C48B6.2 (U3 small nucleolar ribonucleoprotein protein imp3) in Caenorhabditis elegans

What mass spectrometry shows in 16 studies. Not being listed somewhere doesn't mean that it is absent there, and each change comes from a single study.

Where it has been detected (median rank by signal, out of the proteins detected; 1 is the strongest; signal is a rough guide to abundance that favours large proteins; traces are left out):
* gonad  no. 900 of 2500 (1 study)
* L4 larva  no. 1600 of 6000 (1 study)
* whole body  no. 1600 of 5200 (6 studies, 1000 to 3300)
* whole animal  no. 1800 of 5000 (3 studies, 1300 to 2600)
* whole organism  no. 2000 of 4800 (4 studies, 1600 to 2900)
* young adult  no. 2400 of 5200 (2 studies, 1800 to 3000)

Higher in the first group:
* ncl-1 RNAi vs control RNAi at adult day 6, in whole adult Caenorhabditis elegans worms fed E. coli HT115: 2.1× (n=5)
* ncl-1 RNAi vs control RNAi at adult day 12, in whole adult Caenorhabditis elegans worms fed E. coli HT115: 2.5× (n=5)

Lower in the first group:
* day 5 vs day 1 of adulthood, wild type, in whole adult C. elegans worms: 1.6× (n=4)
* day 15 vs day 1 of adulthood, wild type, in whole adult C. elegans worms: 2× (n=4)
* adult day 12 vs adult day 2, both control RNAi, in whole adult Caenorhabditis elegans worms fed E. coli HT115: 2.4× (n=5)

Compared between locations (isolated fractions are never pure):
* gonad vs intestine, single-worm tissue, in Caenorhabditis elegans: 20× higher (n=6)
* gonad vs intestine, tissue pooled from five worms, in Caenorhabditis elegans: 5.2× higher (n=4)